Title: Stox1 – Storkhead-box protein 1 in Mus musculus

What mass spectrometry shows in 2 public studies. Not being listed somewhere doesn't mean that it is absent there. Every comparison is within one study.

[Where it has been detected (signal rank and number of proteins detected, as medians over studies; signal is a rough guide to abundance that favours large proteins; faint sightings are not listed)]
  heart left ventricle	#1700 of 2900 (1 study)

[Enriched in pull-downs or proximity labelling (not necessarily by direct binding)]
  PSD95 intrabody-TurboID vs control TurboID, wild-type mice, 1 month, in biotinylated proteins captured from hippocampal CA1 pyramidal neurons of mice: quantified only in WT 1m PSD95 (n=4)
  PSD95-TurboID in stratum radiatum vs control TurboID, in biotinylated proteins captured from hippocampal CA1 of mice: quantified only in Stratum radiatum (n=4)